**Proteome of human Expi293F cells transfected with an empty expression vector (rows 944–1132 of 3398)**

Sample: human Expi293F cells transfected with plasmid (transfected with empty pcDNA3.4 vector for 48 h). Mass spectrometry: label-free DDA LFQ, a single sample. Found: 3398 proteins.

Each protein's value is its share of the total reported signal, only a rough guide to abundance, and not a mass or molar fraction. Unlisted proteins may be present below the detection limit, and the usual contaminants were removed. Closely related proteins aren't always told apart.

gene	protein	amount (%)
HMGA1	High mobility group protein HMG-I/HMG-Y	0.019
PPIL1	Peptidyl-prolyl cis-trans isomerase-like 1	0.019
HMGB3	High mobility group protein B3	0.019
MTA2	Metastasis-associated protein MTA2	0.019
ACOT7	Cytosolic acyl coenzyme A thioester hydrolase	0.019
NUCKS1	Nuclear ubiquitous casein and cyclin-dependent kinase substrate 1	0.019
PFKM	ATP-dependent 6-phosphofructokinase, muscle type	0.019
RAP1B/RAP1BL	Ras-related protein Rap-1b	0.019
PELP1	Proline-, glutamic acid- and leucine-rich protein 1	0.019
LASP1	LIM and SH3 domain protein 1	0.019
PPIH	Peptidyl-prolyl cis-trans isomerase H	0.019
S100A11	Protein S100-A11	0.019
CYC1	Cytochrome c1, heme protein, mitochondrial	0.019
PPP1CA	Serine/threonine-protein phosphatase PP1-alpha catalytic subunit	0.019
MRPS22	Small ribosomal subunit protein mS22	0.019
FAM50A	Protein FAM50A	0.019
PLRG1	Pleiotropic regulator 1	0.019
EIF2A	Eukaryotic translation initiation factor 2A	0.019
SRP72	Signal recognition particle subunit SRP72	0.019
MRPL3	Large ribosomal subunit protein uL3m	0.018
PAK2	Serine/threonine-protein kinase PAK 2	0.018
NUCB2	Nucleobindin-2	0.018
ERP44	Endoplasmic reticulum resident protein 44	0.018
VPS4A	Vacuolar protein sorting-associated protein 4A	0.018
VBP1	Prefoldin subunit 3	0.018
SART1	U4/U6.U5 tri-snRNP-associated protein 1	0.018
ERO1A	ERO1-like protein alpha	0.018
SRPRA	Signal recognition particle receptor subunit alpha	0.018
LSM4	U6 snRNA-associated Sm-like protein LSm4	0.018
DNAJC9	DnaJ homolog subfamily C member 9	0.018
LMNB2	Lamin-B2	0.018
HIBCH	3-hydroxyisobutyryl-CoA hydrolase, mitochondrial	0.018
PPA2	Inorganic pyrophosphatase 2, mitochondrial	0.018
SRP68	Signal recognition particle subunit SRP68	0.018
NIFK	MKI67 FHA domain-interacting nucleolar phosphoprotein	0.018
FLOT1	Flotillin-1	0.018
HMOX2	Heme oxygenase 2	0.018
PSAP	Prosaposin	0.018
MCMBP	Mini-chromosome maintenance complex-binding protein	0.018
NDUFS6	NADH dehydrogenase [ubiquinone] iron-sulfur protein 6, mitochondrial	0.018
DDX27	Probable ATP-dependent RNA helicase DDX27	0.018
ALDH2	Aldehyde dehydrogenase, mitochondrial	0.018
RAC1/RAC2	Ras-related C3 botulinum toxin substrate 1	0.018
SRSF11	Serine/arginine-rich splicing factor 11	0.018
ALDH3A2	Aldehyde dehydrogenase family 3 member A2	0.018
SNRPA	U1 small nuclear ribonucleoprotein A	0.018
BLVRB	Flavin reductase (NADPH)	0.018
RBM12	RNA-binding protein 12	0.018
RAB2A	Ras-related protein Rab-2A	0.018
ERLIN2	Erlin-2	0.018
SUGT1	Protein SGT1 homolog	0.018
PPP5C	Serine/threonine-protein phosphatase 5	0.018
RIF1	Telomere-associated protein RIF1	0.018
TUBB8	Tubulin beta-8 chain	0.018
VRK1	Serine/threonine-protein kinase VRK1	0.018
MTA1	Metastasis-associated protein MTA1	0.018
HNRNPH2	Heterogeneous nuclear ribonucleoprotein H2	0.018
DCXR	L-xylulose reductase	0.018
EIF3K	Eukaryotic translation initiation factor 3 subunit K	0.018
IK	Protein Red	0.018
USP10	Ubiquitin carboxyl-terminal hydrolase 10	0.018
YLPM1	YLP motif-containing protein 1	0.018
BCAS2	Pre-mRNA-splicing factor SPF27	0.018
ZRANB2	Zinc finger Ran-binding domain-containing protein 2	0.018
PYCR1	Pyrroline-5-carboxylate reductase 1, mitochondrial	0.018
CSNK2A2	Casein kinase II subunit alpha'	0.018
TAF15	TATA-binding protein-associated factor 2N	0.018
CCDC47	PAT complex subunit CCDC47	0.018
GFPT1	Glutamine--fructose-6-phosphate aminotransferase [isomerizing] 1	0.018
ABHD10	Palmitoyl-protein thioesterase ABHD10, mitochondrial	0.018
MRE11	Double-strand break repair protein MRE11	0.018
PABPN1/BCL2L2	Polyadenylate-binding protein 2	0.018
ASCC3	Activating signal cointegrator 1 complex subunit 3	0.018
TUBA1A/TUBA3D/TUBA3C	Tubulin alpha-1A chain	0.018
DRG1	Developmentally-regulated GTP-binding protein 1	0.018
MPST	3-mercaptopyruvate sulfurtransferase	0.017
BZW1	eIF5-mimic protein 2	0.017
DNAJB11	DnaJ homolog subfamily B member 11	0.017
DNAJA2	DnaJ homolog subfamily A member 2	0.017
MRI1	Methylthioribose-1-phosphate isomerase	0.017
SCFD1	Sec1 family domain-containing protein 1	0.017
RNPS1	RNA-binding protein with serine-rich domain 1	0.017
PSMD14	26S proteasome non-ATPase regulatory subunit 14	0.017
XRN2	5'-3' exoribonuclease 2	0.017
NDUFB10	NADH dehydrogenase [ubiquinone] 1 beta subcomplex subunit 10	0.017
CLASP2	CLIP-associating protein 2	0.017
LYAR	Cell growth-regulating nucleolar protein	0.017
TPD52L2	Tumor protein D54	0.017
GSN	Gelsolin	0.017
CISD1	CDGSH iron-sulfur domain-containing protein 1	0.017
PRPSAP2	Phosphoribosyl pyrophosphate synthase-associated protein 2	0.017
AKR1A1	Aldo-keto reductase family 1 member A1	0.017
EXOSC10	Exosome complex component 10	0.017
DDX54	ATP-dependent RNA helicase DDX54	0.017
ATP5PB	ATP synthase peripheral stalk subunit b, mitochondrial	0.017
RRM1	Ribonucleoside-diphosphate reductase large subunit	0.017
PDLIM5	PDZ and LIM domain protein 5	0.017
SEC23IP	SEC23-interacting protein	0.017
SNW1	SNW domain-containing protein 1	0.017
GRHPR	Glyoxylate reductase/hydroxypyruvate reductase	0.017
MTR	Methionine synthase	0.017
SNRPD3	Small nuclear ribonucleoprotein Sm D3	0.017
COPS3	COP9 signalosome complex subunit 3	0.017
CRKL	Crk-like protein	0.017
NT5DC1	5'-nucleotidase domain-containing protein 1	0.017
FH	Fumarate hydratase, mitochondrial	0.017
RFC4	Replication factor C subunit 4	0.017
TTC1	Tetratricopeptide repeat protein 1	0.017
TOMM34	Mitochondrial import receptor subunit TOM34	0.017
PAPSS1	Bifunctional 3'-phosphoadenosine 5'-phosphosulfate synthase 1	0.017
EIF6	Eukaryotic translation initiation factor 6	0.017
RPL39P5/RPL39	Putative ribosomal protein eL39-like 5	0.017
USP14	Ubiquitin carboxyl-terminal hydrolase 14	0.017
DARS2	Aspartate--tRNA ligase, mitochondrial	0.016
DNAJB1	DnaJ homolog subfamily B member 1	0.016
PSMB3	Proteasome subunit beta type-3	0.016
TCEA1	Transcription elongation factor A protein 1	0.016
RAB1B/RAB1C	Ras-related protein Rab-1B	0.016
PRPF6	Pre-mRNA-processing factor 6	0.016
CUL1	Cullin-1	0.016
SEC23A	Protein transport protein Sec23A	0.016
GRB2	Growth factor receptor-bound protein 2	0.016
DNPH1	5-hydroxymethyl-dUMP N-hydrolase	0.016
CHTOP	Chromatin target of PRMT1 protein	0.016
TIMM50	Mitochondrial import inner membrane translocase subunit TIM50	0.016
PTCD3	Small ribosomal subunit protein mS39	0.016
HDGFL2	Hepatoma-derived growth factor-related protein 2	0.016
PSMD8	26S proteasome non-ATPase regulatory subunit 8	0.016
PNPT1	Polyribonucleotide nucleotidyltransferase 1, mitochondrial	0.016
ELAC2	Zinc phosphodiesterase ELAC protein 2	0.016
PPID	Peptidyl-prolyl cis-trans isomerase D	0.016
BCCIP	BRCA2 and CDKN1A-interacting protein	0.016
BAX	Apoptosis regulator BAX	0.016
UNC45A	Protein unc-45 homolog A	0.016
RTN3	Reticulon-3	0.016
SRPK1	SRSF protein kinase 1	0.016
CAPNS1	Calpain small subunit 1	0.016
ACTR1A	Alpha-centractin	0.016
CLIC4	Chloride intracellular channel protein 4	0.016
ADI1	Acireductone dioxygenase	0.016
PPP1CC	Serine/threonine-protein phosphatase PP1-gamma catalytic subunit	0.016
TOMM40	Mitochondrial import receptor subunit TOM40 homolog	0.016
COPE	Coatomer subunit epsilon	0.016
HCCS	Holocytochrome c-type synthase	0.016
CTNNBL1	Beta-catenin-like protein 1	0.016
UQCRFS1/UQCRFS1P1	Cytochrome b-c1 complex subunit Rieske, mitochondrial	0.016
BZW2	eIF5-mimic protein 1	0.016
RPS24	Small ribosomal subunit protein eS24	0.016
TMEM43	Transmembrane protein 43	0.016
SF3B6	Splicing factor 3B subunit 6	0.016
SLK	STE20-like serine/threonine-protein kinase	0.016
MAPK3	Mitogen-activated protein kinase 3	0.016
NDUFS2	NADH dehydrogenase [ubiquinone] iron-sulfur protein 2, mitochondrial	0.016
G6PD	Glucose-6-phosphate 1-dehydrogenase	0.016
FAM136A	Protein FAM136A	0.016
PFDN4	Prefoldin subunit 4	0.016
BTF3	Transcription factor BTF3	0.016
NDUFA10	NADH dehydrogenase [ubiquinone] 1 alpha subcomplex subunit 10, mitochondrial	0.016
PSME1	Proteasome activator complex subunit 1	0.016
MAP2K1	Dual specificity mitogen-activated protein kinase kinase 1	0.016
TBRG4	FAST kinase domain-containing protein 4	0.016
AIMP2	Aminoacyl tRNA synthase complex-interacting multifunctional protein 2	0.016
TMED9	Transmembrane emp24 domain-containing protein 9	0.016
BAG2	BAG family molecular chaperone regulator 2	0.016
ZC3HAV1	Zinc finger CCCH-type antiviral protein 1	0.016
SH3GL1	Endophilin-A2	0.016
GSTM3	Glutathione S-transferase Mu 3	0.015
KCTD12	BTB/POZ domain-containing protein KCTD12	0.015
TBCE	Tubulin-specific chaperone E	0.015
TSR1	Pre-rRNA-processing protein TSR1 homolog	0.015
TOMM5	Mitochondrial import receptor subunit TOM5 homolog	0.015
PGM3	Phosphoacetylglucosamine mutase	0.015
SNU13	NHP2-like protein 1	0.015
CAST	Calpastatin	0.015
AP1B1	AP-1 complex subunit beta-1	0.015
CIAPIN1	Anamorsin	0.015
SMU1	WD40 repeat-containing protein SMU1	0.015
EIF4E	Eukaryotic translation initiation factor 4E	0.015
KPNA1	Importin subunit alpha-5	0.015
CHCHD3	MICOS complex subunit MIC19	0.015
MOV10	Helicase MOV-10	0.015
IDI1	Isopentenyl-diphosphate Delta-isomerase 1	0.015
ZMPSTE24	CAAX prenyl protease 1 homolog	0.015
MTREX	Exosome RNA helicase MTR4	0.015
SAP18	Histone deacetylase complex subunit SAP18	0.015
SACM1L	Phosphatidylinositol-3-phosphatase SAC1	0.015
CNBP	CCHC-type zinc finger nucleic acid binding protein	0.015
EBP	3-beta-hydroxysteroid-Delta(8),Delta(7)-isomerase	0.015
COX7A2	Cytochrome c oxidase subunit 7A2, mitochondrial	0.015